Gallus gallus UBE2D1 UBC core domain-containing protein [E1BZJ2]

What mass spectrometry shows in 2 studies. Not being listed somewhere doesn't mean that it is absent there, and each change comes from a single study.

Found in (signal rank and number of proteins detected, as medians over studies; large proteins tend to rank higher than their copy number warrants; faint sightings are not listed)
- brain | rank 1000 of 6300 (1 study)
- chondrogenic micromass culture | rank 2700 of 5900 (1 study)

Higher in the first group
- day 15 vs day 1 of chondrogenic culture — chondrogenic micromass cultures from chicken embryonic limb bud chondroprogenitor cells — 1.5x (n=3)